## UBE2H – E2 ubiquitin-conjugating enzyme, Gallus gallus

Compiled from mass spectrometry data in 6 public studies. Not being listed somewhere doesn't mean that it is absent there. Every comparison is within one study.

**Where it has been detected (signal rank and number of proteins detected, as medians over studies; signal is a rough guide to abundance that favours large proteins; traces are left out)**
- bursa of Fabricius (Gallus gallus with Reticuloendotheliosis virus)	rank 2000 of 5600 (1 study)
- liver	rank 2200 of 5300 (1 study)
- chondrogenic micromass culture	rank 2600 of 5900 (1 study)
- brain	rank 2600 of 6300 (1 study)
- DT40 cells	rank 3000 of 5100 (2 studies, 2800 to 3200)